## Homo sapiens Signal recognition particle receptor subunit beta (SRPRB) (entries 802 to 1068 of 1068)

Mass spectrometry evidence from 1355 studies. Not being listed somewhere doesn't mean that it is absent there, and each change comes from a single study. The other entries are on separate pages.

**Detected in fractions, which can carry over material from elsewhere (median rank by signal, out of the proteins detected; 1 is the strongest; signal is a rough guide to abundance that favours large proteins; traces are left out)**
  myeloma plasma cells, cell surface; #260 of 2000 (1 study)
  PC-3 cells, membranes; #390 of 4600 (1 study)
  HAP1 cells, mitochondria; #310 of 2700 (1 study)
  SH-SY5Y cells, plasma membrane; #410 of 4600 (1 study)
  MCF7 cells, membrane and organelle fraction; #260 of 1800 (1 study)
  fibroblasts, mitochondria-enriched membranes; #340 of 3100 (1 study)
  IMR-5 cells, plasma membrane; #420 of 4500 (1 study)
  NBL-S cells, plasma membrane; #450 of 4800 (1 study)
  P493-6 cells, membranes; #340 of 2700 (1 study)
  neuroblastoma xenograft, plasma membrane; #430 of 4300 (1 study)
  umbilical vein endothelial cells, mitochondria; #360 of 2900 (1 study)
  HEK293 cells, mitochondria; #480 of 5200 (4 studies, 440 to 550)
  MDA-MB-231 cells, membranes; #440 of 4300 (1 study)
  HT-1197 cells, amyloid fraction; #260 of 1500 (1 study)
  myeloma cell lines, cell surface; #200 of 850 (1 study)
  PNT2 cells, membranes; #380 of 3000 (1 study)
  IMR-90 cells, insoluble fraction; #590 of 7300 (1 study)
  liver, microsomes; #440 of 3800 (1 study)
  U2OS cells, mitochondrial membranes; #430 of 3600 (1 study)
  MIA PaCa-2 cells, membranes; #340 of 2300 (1 study)
  MDA-MB-231 cells, mitochondria; #340 of 2100 (1 study)
  induced pluripotent stem cells, mitochondria-enriched membranes; #430 of 3300 (1 study)
  HUVEC, extracellular matrix deposit; #310 of 1700 (1 study)
  HEK293T cells, mitochondria; #400 of 2800 (2 studies, 220 to 590)
  SK-BR-3 cells, membranes; #380 of 2500 (1 study)
  U2OS cells, mitochondria-enriched membranes; #520 of 3900 (1 study)
  adipocytes, mitochondria; #380 of 2000 (1 study)
  iPSC-derived cardiac fibroblast matrix, decellularized extracellular matrix; #650 of 5700 (1 study)
  ARPE-19 cells, late endosomes; #430 of 2400 (1 study)
  Ewing sarcoma xenograft tumors, plasma membrane (Homo sapiens with Mus musculus); #380 of 1800 (1 study)
  pancreatic cancer cell lines, nucleus; #460 of 2800 (1 study)
  RT4 cells, amyloid fraction; #320 of 1300 (1 study)
  HEK293 cells, exported nanoparticle-condensate complexes; #450 of 2500 (1 study)
  HEK293T cells, lysosomes; #480 of 2700 (1 study)
  K562 cells, NP-40-soluble fraction; #680 of 5400 (1 study)
  K562 cells, mitochondria soluble fraction; #440 of 2200 (1 study)
  ARPE-19 cells, early endosomes; #490 of 2600 (1 study)
  MCF-12F cells, mitochondria; #450 of 2100 (1 study)
  BEAS-2B cells, cytoplasm; #610 of 3800 (1 study)
  HEK293 cells, polysome fractions 11-20; #480 of 2300 (1 study)
  16HBE14o- cells, microvesicles; #620 of 3800 (1 study)
  NGP cells, plasma membrane; #740 of 5500 (1 study)
  umbilical vein endothelial cells, mitochondria (Homo sapiens with Acinetobacter baumannii); #510 of 2600 (1 study)
  MDA-MB-231 cells, nucleus; #690 of 4600 (1 study)
  HEK293 cells, soluble fraction; #680 of 4300 (1 study)
  liver, low-speed pellet; #620 of 3600 (1 study)
  pancreatic cancer cell lines, cell surface; #620 of 3600 (1 study)
  NB-EBC1 cells, plasma membrane; #740 of 5000 (1 study)
  AMO-1 cells, cell surface; #540 of 2600 (3 studies, 440 to 660)
  fibroblasts, mitochondria; #510 of 2300 (1 study)
  MOLM-13 cells, mitochondria; #490 of 2100 (1 study)
  K562 cells, lysosomal insoluble fraction; #640 of 3600 (1 study)
  engineered vascular tissue, soluble extract; #970 of 8100 (1 study)
  kidney tubulointerstitium, cellular fraction; #480 of 2000 (1 study)
  Huh7 cells, cytoplasm; #830 of 5700 (1 study)
  HL-60 cells, nucleus; #470 of 1900 (1 study)
  KG-1a cells, SMA-resistant membranes; #570 of 2700 (1 study)
  retinal pigment epithelium, mitochondria-enriched fraction; #710 of 4100 (1 study)
  HepG2 cells, mitochondria; #450 of 1700 (1 study)
  foreskin fibroblasts, cytoplasm; #850 of 5900 (1 study)
  virions (Zaire ebolavirus with Homo sapiens); #660 of 3300 (1 study)
  KBM-7 cells, chromatin; #650 of 3200 (1 study)
  BEAS-2B cells, nucleus; #690 of 3600 (1 study)
  HCT116 cells, membranes; #640 of 3100 (2 studies, 430 to 840)
  NCCIT cells, membranes; #670 of 3400 (1 study)
  SH-SY5Y cells, cell surface; #560 of 2300 (1 study)
  HCT116 cells, mitochondria; #610 of 2700 (1 study)
  HCT116 cells, nucleus; #700 of 3500 (3 studies, 510 to 880)
  L363 cells, cell surface; #650 of 3000 (1 study)
  RPMI 8226 cells, cell surface; #640 of 2900 (2 studies, 610 to 670)
  MM.1S cells, cell surface; #650 of 2900 (1 study)
  fibroblasts, organelles; #1000 of 6700 (1 study)
  IMR-90 cells, soluble fraction; #1100 of 7100 (1 study)
  fibroblasts, organelles (Homo sapiens with Murine respirovirus); #1100 of 6700 (1 study)
  HEK293T cells, FUS droplets; #660 of 2400 (1 study)
  N/TERT keratinocytes, cell surface; #740 of 2800 (1 study)
  HEK293 cells, nucleoplasm; #850 of 3700 (2 studies, 730 to 960)
  glomerulus, cellular fraction; #670 of 2300 (1 study)
  HEK293T cells, extracellular vesicles; #910 of 4200 (1 study)
  engineered vascular tissue, ECM-enriched extract (guanidine); #1300 of 7800 (1 study)
  T128 cells, cell surface; #770 of 2800 (1 study)
  PC-3 cells, extracellular vesicles; #900 of 3600 (1 study)
  HEK293F cells, cytoplasm; #1200 of 5700 (1 study)
  plasma cells, cell surface; #970 of 3500 (1 study)
  kidney organoids, cellular fraction; #1100 of 4100 (1 study)
  fibroblasts, nucleus (Homo sapiens with Murine respirovirus); #1400 of 6600 (1 study)
  Huh7 cells, nucleus; #1200 of 4200 (1 study)
  angular gyrus, sarkosyl-insoluble fraction; #1500 of 7500 (1 study)
  fibroblasts, nucleus; #1500 of 6600 (1 study)
  LNCaP cells, extracellular vesicles; #1100 of 3800 (1 study)
  vascular smooth muscle cells, extracellular vesicles; #1100 of 3900 (1 study)
  16HBE14o- cells, microvesicles (Homo sapiens with Mycobacteroides abscessus); #1200 of 4500 (1 study)
  LAPC-4 cells, extracellular vesicles; #1400 of 5600 (1 study)
  BLaER1 cells, chromatin; #1400 of 4800 (1 study)
  cerebral cortex, microvessels; #1600 of 6100 (1 study)
  A549 cells, late endosomes (Homo sapiens with Influenza A virus); #2000 of 7200 (1 study)
  A549 cells, early endosomes (Homo sapiens with Influenza A virus); #2200 of 7400 (1 study)

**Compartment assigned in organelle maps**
  endoplasmic reticulum; U2OS cells, Flp-In 293 cells, MRC-5 cells, fibroblasts, HFFF2 cells, HEK293 cells, THP-1 cells, iNeurons, CFBE41o- cells, A549 cells

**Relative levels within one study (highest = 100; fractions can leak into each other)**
  HCC2157 cells 100, SUM185PE cells 80, MDA-MB-468 cells 72, BT-549 cells 70, down to MDA-MB-453 cells 54
  hepatocytes 100, hepatic stellate cells 34, liver sinusoidal endothelial cells 21, Kupffer cells 17
  foreskin fibroblasts 100, embryoid bodies 45, induced pluripotent stem cells 44
  RKO cells 100, HT-29 cells 42, induced pluripotent stem cells 27
  foreskin fibroblasts 100, embryonic stem cells 50, embryoid bodies 50
  foreskin fibroblasts 100, embryonic stem cells 57, embryoid bodies 54
  BV-173 cells cell surface 100, TOM-1 cells cell surface 79, EBV B lymphoblastoid cells cell surface 78, BEL-1 cells cell surface 67, down to SEM cells cell surface 37
  HL-60 cells 100, PLB-985 cells 81, Mono-Mac-6 cells 80, KG-1 cells 69, down to RS4;11 cells 27
  KYSE-270 cells 100, SU.86.86 cells 76, COR-L24 cells 26, TT cells 24
  foreskin fibroblasts 100, 2102Ep cells 67, embryonic stem cells 46
  fractions of trophectoderm stem cells: nanovesicles 100, whole 26, extracellular vesicles 8
  PLC/PRF/5 cells 100, HepG2 cells 86, SNU-182 cells 76, HuH-1 cells 62, down to PH5CH hepatocytes 43
  HPAC cells 100, MIA PaCa-2 cells 93, SW1990 cells 81, AsPC-1 cells 74, down to PANC-1 cells 48
  PLC/PRF/5 cells 100, HepG2 cells 86, SNU-182 cells 76, HuH-1 cells 62, down to PH5CH cells 43
  NCI-H1437 cells culture medium 100, NCI-H23 cells culture medium 49, NCI-H1975 cells culture medium 35
  GIN28 cells 100, astrocytes 88, GIN8 cells 55, GIN31 cells 39
  MCF10A cells 100, BT-549 cells 77, MDA-MB-231 cells 31
  distal colon 100, proximal colon 65, terminal ileum 47
  fractions of HEK293T cells: REEP5-positive ER membrane vesicles 100, microsomes 11, whole 3
  fractions of HEK293T cells: SEC61b-positive ER membrane vesicles 100, microsomes 13, whole 6
  fractions of MDA-MB-231 cells: motile vesicles 100, blebbisomes 47, large extracellular vesicles 42, small extracellular vesicles 3

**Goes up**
  human 22Rv1 prostate cancer cells | long-term zinc treatment vs untreated | 1.5x (n=3)
  human 22Rv1 prostate cancer cells vs human RWPE-1 benign prostate epithelial cells | 22Rv1 prostate cancer cells vs benign RWPE-1 cells, both in MEM | 2.2x (n=3)
  human A375 melanoma cells | CR-1-31-B (10 nM, 36 h) vs DMSO | 1.7x (n=4)
  ascending colon biopsies from pediatric patients | ulcerative colitis affected area vs control | 2x (n=30)
  human ASC/TERT1 adipose-derived mesenchymal stem cells carrying an empty vector | osteogenic induction for 14 days vs growth medium (day 0), mock control cells | 2.1x (n=3)
  primary B cells isolated from human peripheral blood and cultured | EBV infection (2 days) vs uninfected | 1.5x (n=3)
  primary B cells isolated from human peripheral blood and cultured | EBV infection (4 days) vs uninfected | 1.9x (n=3)
  primary B cells isolated from human peripheral blood and cultured | EBV infection (7 days) vs uninfected | 2x (n=3)
  primary B cells isolated from human peripheral blood and cultured | EBV infection (14 days) vs uninfected | 2.1x (n=3)
  primary B cells isolated from human peripheral blood and cultured | EBV infection (28 days) vs uninfected | 2.1x (n=3)
  human bone marrow-derived mesenchymal stromal cells expanded in culture | adipogenic differentiation (14 days) vs undifferentiated | 1.7x (n=5)
  human BxPC-3 pancreatic ductal adenocarcinoma cells | RS-35d (20 µM, 24 h) vs DMSO vehicle | 1.7x (n=3)
  primary chronic lymphocytic leukemia B cells from peripheral blood of patients, cultured ex vivo | 48 h after BCR stimulation vs before stimulation | 1.7x (n=6)
  primary chronic lymphocytic leukemia B cells from peripheral blood of patients, cultured ex vivo | 96 h after BCR stimulation vs before stimulation | 2.3x (n=6)
  extracellular vesicles isolated from the interstitium of human colon tissue | colon tumour vs non-tumour mucosa | 1.9x (n=10)
  colorectal adenocarcinoma tissue of colorectal cancer patients vs colonic mucosa of colorectal cancer patients | colorectal adenocarcinoma vs matched benign colonic mucosa | 1.5x (n=15)
  cultured human cells | covalent PIN1 inhibitor CL41 vs DMSO | 1.5x (n=2)
  esophageal biopsies from humans | Barrett's esophagus vs normal esophagus | 1.8x (n=5)
  frontal cortex tissue homogenates from human donors | Alzheimer's disease (Braak 4-6) vs non-demented controls (Braak 0-3) | 1.6x (n=30)
  culture medium of human HaCaT keratinocytes | V8 protease (24 h) vs vehicle control | 4.2x (n=5)
  human HCT116 cells with auxin-inducible degron-tagged UPF1 | auxin-induced UPF1 depletion (24 h) vs DMSO | 1.6x (n=4)
  human HEK293T cells | MLN4924 vs DMSO in complete medium | 1.6x (n=4)
  human induced pluripotent stem cells undergoing hepatogenic differentiation | day 12 of hepatogenic differentiation vs day 0 undifferentiated | 1.7x (n=4)
  human HMC3 microglial cells | narciclasine (24 h) vs DMSO | 1.5x (n=3)
  human Huh7.5 hepatoma cells transduced with lentivirus | dengue virus 2 infection vs mock, in empty-vector control cells | 2.1x (n=5)
  H9 human embryonic stem cells differentiating into induced neurons by NGN2 induction | day 8 vs day 0 of neuronal differentiation | 1.4x (n=2)
  H9 human embryonic stem cells differentiating into induced neurons by NGN2 induction | day 10 vs day 0 of neuronal differentiation | 1.3x (n=2)
  H9 human embryonic stem cells differentiating into induced neurons by NGN2 induction | day 12 vs day 0 of neuronal differentiation | 1.5x (n=2)
  infrarenal abdominal aorta tissue from human adults | aneurysm tissue without thrombus vs control aorta | 1.9x (n=5)
  laser-microdissected inner epidermis (excluding stratum corneum) of human skin biopsies | lesional vs non-lesional skin of psoriasis patients | 1.7x (n=8)
  laser-microdissected inner epidermis (excluding stratum corneum) of human skin biopsies | lesional psoriasis skin vs healthy control skin | 1.8x (n=8)
  intestinal biopsies (ileum or colon) from newly diagnosed, treatment-naive patients and healthy controls | Crohn's disease vs healthy control | 2.1x (n=67)
  small extracellular vesicles from the supernatant of human iPSC-derived astrocytes | JC polyomavirus infection (day 14) vs mock infection | 1.5x (n=4)
  small extracellular vesicles from the supernatant of human iPSC-derived astrocytes | JC polyomavirus infection (day 21) vs mock infection | 1.9x (n=4)
  small extracellular vesicles from the supernatant of human iPSC-derived astrocytes | JC polyomavirus infection (day 28) vs mock infection | 2.1x (n=4)
  human iPSC-derived cardiomyocytes | day 60 vs day 5 of maturation, cTnC D65A mutant | 1.9x (n=3)
  human iPSC-derived endothelial cells vs human induced pluripotent stem cells | iPSC-derived endothelial cells (day 21) vs undifferentiated iPSCs | 1.8x (n=3)
  human Ff-I01 iPSCs differentiated into hepatocyte-like cells in 2D culture | day 4 of differentiation vs day 0 iPSCs | 2x (n=2)
  human Ff-I01 iPSCs differentiated into hepatocyte-like cells in 2D culture | day 7 of differentiation vs day 0 iPSCs | 2.7x (n=3)
  human Ff-I01 iPSCs differentiated into hepatocyte-like cells in 2D culture | day 9 of differentiation vs day 0 iPSCs | 2.3x (n=3)
  human Ff-I01 iPSCs differentiated into hepatocyte-like cells in 2D culture | day 11 of differentiation vs day 0 iPSCs | 3.1x (n=3); this study has 3 more such comparisons
  human K562 leukemia cells | CDS2 knockout vs control sgRNA | 1.6x (n=4)
  human K562 chronic myeloid leukemia cells and their imatinib-resistant derivative ImR | imatinib-resistant ImR vs parental K562, both drug-free | 1.3x (n=4)
  human LNCaP prostate cancer cells vs human RWPE-1 benign prostate epithelial cells | LNCaP prostate cancer cells vs benign RWPE-1 cells, both in MEM | 1.9x (n=3)
  lung tissue of non-small cell lung cancer patients | lung tumor vs normal tumor-adjacent tissue | 1.7x (n=25)
  primary human myotubes differentiated in culture from skeletal muscle myoblasts in serum-free medium | IGF1 supplementation vs none, day 3 of differentiation | 1.7x (n=4)
  primary human myotubes differentiated in culture from skeletal muscle myoblasts in serum-free medium | IGF1 supplementation vs none, day 8 of differentiation | 1.6x (n=4)
  primary human myotubes differentiated in culture from skeletal muscle myoblasts in serum-free medium | day 10 vs day 1 of differentiation, with IGF1 | 1.5x (n=4)
  neural progenitor cells differentiated from human induced pluripotent stem cells vs human induced pluripotent stem cells | neural progenitor cells vs pluripotent stem cells | 2.8x (n=6)
  human OMM2.5 uveal melanoma cells expressing Cas9 with a doxycycline-inducible CDS2 sgRNA | doxycycline-induced CDS2 knockout vs DMSO vehicle | 1.5x (n=3)
  human pancreatic ductal adenocarcinoma cells | JWJ-01-306 (5 days) vs DMSO | 1.8x (n=3)
  human pancreatic ductal adenocarcinoma cells | sotorasib plus JWJ-01-306 vs sotorasib alone (5 days) | 1.6x (n=3)
  pancreatic cells differentiated in vitro from human embryonic stem cell line HUES8 | day 59 duct-like organoids vs day 13 pancreatic progenitors | 1.8x (n=3)
  human PaTu-8902 pancreatic cancer cells | 5 uM brequinar (7 days) vs DMSO | 1.4x (n=3)
  human PC3 prostate cancer cells vs human RWPE-1 benign prostate epithelial cells | PC3 prostate cancer cells vs benign RWPE-1 cells, both in MEM | 1.6x (n=3)
  human induced pluripotent stem cell-derived retinal pigment epithelium monolayers | 12 h after enzymatic dissociation vs undissociated monolayer | 1.3x (n=3)
  human RPE1 cells arrested in G1 with palbociclib | palbociclib alone (enlarged) vs palbociclib plus Torin1 for 6 days | 1.4x (n=3)
  in vitro differentiated human SGBS adipocytes | 10 µM TBBPA vs DMSO (8 days) | 1.7x (n=4)
  human SH-SY5Y neuroblastoma cells | retinoic acid in 10% FBS for 6 days vs undifferentiated | 2.2x (n=3)
  human SH-SY5Y neuroblastoma cells | retinoic acid then retinoic acid plus TPA in 10% FBS for 6 days vs undifferentiated | 2.2x (n=3)
  full-thickness skin biopsies from leg wounds of healthy older adults | 2 days after wounding vs 1 day after wounding | 1.5x (n=14)
  full-thickness skin biopsies from leg wounds of healthy older adults | 7 days after wounding vs 1 day after wounding | 1.5x (n=14)
  human SKOV3-IP1 ovarian cancer cells | 500 nM decitabine vs untreated | 1.8x (n=3)
  patient-derived SU-DIPGXIII diffuse midline glioma cells | FB23-2 (8 µM, 24 h) vs DMSO | 1.7x (n=3)
  human SW620 colorectal cancer cells | oxaliplatin vs untreated, both with scramble siRNA | 1.8x (n=3)
  human SW620 colorectal adenocarcinoma cells | Pladienolide B (1.5 nM, 48 h) vs untreated | 1.3x (n=3)
  in vitro stimulated primary human T cells | chronic vs acute stimulation at day 6 | 1.6x (n=3)
  in vitro stimulated primary human T cells | chronic vs acute stimulation at day 8 | 1.9x (n=3)
  PMA-differentiated human THP-1 macrophages vs human THP-1 cells | PMA-differentiated M0 macrophages vs undifferentiated THP-1 monocytes | 1.5x (n=3)
  human U937 promonocytic cells | DON vs untreated | 1.5x (n=3)
  human U937 promonocytic cells | DON plus prostratin vs untreated | 1.4x (n=3)

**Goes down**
  human C3A hepatocellular carcinoma cells | 3D culture vs 2D culture | 1.6x (n=3)
  human Calu-3 cells | SARS-CoV-2 infection (24 h) vs mock | 1.5x (n=3)
  chronically stimulated human primary CD8+ T cells expanded in culture | TWS119 (7 µmol/L) vs DMSO | 1.7x (n=3)
  10-week cortical organoids differentiated from human induced pluripotent stem cells vs human induced pluripotent stem cells (UCLiOO017-A-1 line) | cortical organoids (IDMA medium) vs undifferentiated iPSCs | 1.9x (n=3)
  cultured human cells (FamC set) | Torin vs DMSO | 1.6x (n=4)
  human neural stem cells differentiated in culture for 14 days vs human neural stem cells in culture | 14 days of differentiation (PBS) vs undifferentiated | 1.6x (n=3)
  human neocortex-derived neuroepithelial stem cell cultures | 30 days of differentiation vs undifferentiated stem cells | 1.7x (n=3)
  human neocortex-derived neuroepithelial stem cell cultures | 60 days of differentiation vs undifferentiated stem cells | 1.5x (n=3)
  human neocortex-derived neuroepithelial stem cell cultures | 90 days of differentiation vs undifferentiated stem cells | 1.7x (n=3)
  human neocortex-derived neuroepithelial stem cell cultures | 120 days of differentiation vs undifferentiated stem cells | 2.1x (n=2)
  esophageal epithelial biopsies from adults | eosinophilic esophagitis vs healthy control | 1.5x (n=10)
  microdissected parenchymal regions of pancreas from pancreatic ductal adenocarcinoma patients | neoplastic parenchyma vs histologically healthy acinar parenchyma | 4.5x (n=9)
  CD34-positive hematopoietic stem cells from mobilized peripheral blood of healthy donors, expanded in vitro | 14 days on 2D polystyrene vs day 0 | 1.6x (n=4)
  CD34-positive hematopoietic stem cells from mobilized peripheral blood of healthy donors, expanded in vitro | 14 days on 3D PDMS scaffolds vs day 0 | 2x (n=4)
  hepatic progenitor cells (day 9 of differentiation) derived from human embryonic stem cells | HNF4A DNA-binding domain deletion vs wild type, at day 9 | 1.9x (n=4)
  immature hepatocytes (day 16 of differentiation) derived from human embryonic stem cells | HNF4A DNA-binding domain deletion vs wild type, at day 16 | 1.6x (n=4)
  human imBMEP-A immortalized bone marrow erythroid progenitor cells | day 7 vs day 0 of differentiation | 1.5x (n=8)
  human hiPSC-derived Ngn2-induced neurons vs human hiPSCs | Ngn2-induced neurons (18 days) vs hiPSCs | 1.5x (n=2)
  human iPSC-derived NGN2-induced glial-free excitatory neurons (igNeurons) differentiated from iPSCs | day 15 vs day 9 of differentiation | 1.6x (n=3)
  human iPSC-derived NGN2-induced glial-free excitatory neurons (igNeurons) differentiated from iPSCs | day 40 neurons vs undifferentiated iPSCs | 1.5x (n=3)
  human JeKo-1 mantle cell lymphoma cells with CRISPR activation | RNF19B activation vs non-targeting control, both after CTL019 CAR-T cells | 1.5x (n=3)
  RIPA-soluble protein fraction of human liver tissue | severe alcohol-related hepatitis vs healthy liver | 1.7x (n=11)
  RIPA-soluble protein fraction of human liver tissue | alcohol-related cirrhosis vs healthy liver | 1.5x (n=11)
  human LUHMES cells differentiated towards neurons in culture | day 15 of differentiation vs day 0, wild type | 2.2x (n=3)
  human MDA-MB-231 breast cancer cells vs human MCF-10A breast epithelial cells | MDA-MB-231 triple-negative breast cancer cells vs non-tumorigenic MCF-10A cells | 3.2x (n=9)
  human MRC-5 lung fibroblast cells | baicalein vs control, both stimulated with TGF-β1 | 1.6x (n=3)
  human NB1 neuroblastoma cells | ALKAL2 with lorlatinib vs ALKAL2 alone, 24 h | 1.4x (n=2)
  formalin-fixed paraffin-embedded pancreas tissue from people | acinar cell carcinoma vs normal | 2x (n=9)
  formalin-fixed paraffin-embedded pancreas tissue from people | pancreatoblastoma vs normal | 3.3x (n=9)
  formalin-fixed paraffin-embedded pancreas tissue from people | pancreatic ductal adenocarcinoma vs normal | 5.4x (n=9)
  formalin-fixed paraffin-embedded pancreas tissue from people | pancreatoblastoma vs acinar cell carcinoma | 1.7x (n=10)
  human SH-SY5Y neuroblastoma cells | differentiated vs undifferentiated, wild type | 1.6x (n=3)
  human SKOV3 ovarian cancer cells | PIK3R2 siRNA vs nonspecific siRNA | 1.5x (n=3)
  sonicate fluid from arthroplasty components removed at revision surgery from people | periprosthetic joint infection vs non-infectious arthroplasty failure | 1.9x (n=24)
  formalin-fixed paraffin-embedded testis biopsies from men with azoospermia | Sertoli cell only syndrome vs obstructive azoospermia with normal spermatogenesis | 2.3x (n=9)
  tissue-engineered human veins | reconditioning with whole blood vs decellularized | 1.4x (n=15)

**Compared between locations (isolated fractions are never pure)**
  extracellular vesicles isolated by density gradient from postmortem brain tissue of individuals with Alzheimer's disease | density fraction 7 (mitochondria-enriched EVs) vs fraction 4 (endo-lysosomal-enriched EVs) | 1.7x higher (n=8)
  Homo sapiens CD4+ T cells | membrane/organelle fraction vs cytosol, resting cells | 5.2x higher (n=3)
  cortical brain tissue of healthy adult humans | isolated cerebral vessels vs bulk cortical tissue | 5.8x higher (n=4)
  Homo sapiens cultured cells | nucleus vs cytoplasm in mock-infected cells | 1.8x lower (n=4)
  Homo sapiens | embryonic stem cells vs foreskin fibroblasts | 1.9x lower (n=3)
  laser-capture microdissected formalin-fixed lung tissue from humans | epithelium overlying fibroblastic foci vs IPF alveoli | 1.7x higher (n=11)
  Homo sapiens | fibroblasts vs embryonic stem cells | 2.6x higher (n=3)
  laser-capture microdissected formalin-fixed lung tissue from humans | fibroblastic foci vs IPF alveoli | 2.7x higher (n=12)
  Homo sapiens | fibroblasts vs iPSCs | 2.3x higher (n=3)
  Homo sapiens | foreskin fibroblasts vs H9 embryonic stem cells | 2x higher (n=3)
  Homo sapiens | foreskin fibroblasts vs HS980 embryonic stem cells | 1.7x higher (n=3)
  Homo sapiens foreskin fibroblasts | nuclear vs cytoplasmic fraction, mock-infected | 3.9x lower (n=3)
  Homo sapiens HBMEC/ciB cells | plasma membrane vs crude membrane in HBMEC/ciB cells | 1.6x lower (n=3)
  Homo sapiens HEK293F cells | nuclear fraction vs cytoplasmic fraction | 1.9x lower (n=4)
  human HEK293T cells expressing cleavable epitope-tagged REEP5 | microsomes vs cell lysate | 3.1x higher (n=3)
  human HEK293T cells expressing cleavable epitope-tagged SEC61b | microsomes vs cell lysate | 2.1x higher (n=3)
  Homo sapiens | hepatic stellate cells vs hepatocytes | 2.8x lower (n=3)
  Homo sapiens | HepG2 cells vs PH5CH hepatocytes | 1.9x higher (n=3)
  Homo sapiens | HT-29 cells vs iPSCs | 1.5x higher (n=3)
  Homo sapiens | KURAMOCHI vs OVSAHO cells | 1.5x lower (n=6)
  Homo sapiens | liver sinusoidal endothelial cells vs hepatocytes | 4.5x lower (n=3)
  Homo sapiens | low-density vs normal-density neutrophils, both from G-CSF-treated donors | 1.7x higher (n=6)
  Homo sapiens | MCF-7 vs HEK293 cells | 2.3x higher (n=3)
  extracellular vesicles from human MDA-MB-231 breast cancer cells | MoVes vs small EVs | 40x higher (n=3)
  human neural stem cells | nucleus vs cytosol | 1.6x higher (n=4)
  Homo sapiens | hSYN1::dTomato+ neurons vs SOX2::EGFP+ progenitors at day 40 | 1.7x lower (n=3)
  Homo sapiens | ductal organoids vs exocrine tissue | 3.9x lower (n=2)
  Homo sapiens | islets vs exocrine tissue, non-pregnant | 2.4x lower (n=6)
  Homo sapiens | stroma vs tumor epithelium | 1.8x lower (n=15)
  Homo sapiens | PC3 vs 22RV1 cells, both vehicle controls in full medium | 1.6x lower (n=2)
  Homo sapiens | RKO cells vs iPSCs | 3.6x higher (n=3)
  Homo sapiens | SCC-25 cells vs HSC-6 cells | 2.1x higher (n=3)
  human SW480 colorectal cancer cells | small membrane-bound remnants vs cell lysate | 2x lower (n=3)
  Homo sapiens trophectoderm stem cells | extracellular vesicles vs whole cell lysate | 3.1x lower (n=6)

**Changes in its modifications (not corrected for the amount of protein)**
  K249 ubiquitination (GlyGly-Lys) (Q9Y5M8): human A549-ACE2 cells | SARS-CoV-2 infection (24 h) vs mock | 2.5x lower (n=4)
  S209 phosphorylation (Q9Y5M8): human pancreatic ductal adenocarcinoma cells | copanlisib plus subasumstat (24 h) vs vehicle control (24 h) | 3.4x higher (n=3)
  S218 phosphorylation (Q9Y5M8): human PANC-1 pancreatic carcinoma cells | vvDD-IL2 vaccinia virus infection vs mock | 1.5x higher (n=4)
  T214 phosphorylation (Q9Y5M8): human PANC-1 pancreatic carcinoma cells | vvDD-IL2 vaccinia virus infection vs mock | 2.1x higher (n=4)
  T214 phosphorylation (Q9Y5M8): human pancreatic ductal adenocarcinoma cells | copanlisib (24 h) vs vehicle control (24 h) | 2.3x lower (n=3)
  T214 phosphorylation (Q9Y5M8): human pancreatic ductal adenocarcinoma cells | copanlisib plus subasumstat (24 h) vs vehicle control (24 h) | 1.8x lower (n=3)
  T220 phosphorylation (Q9Y5M8): human DLD-1 cells | 10% serum (10 min) vs untreated | 13x higher (n=4)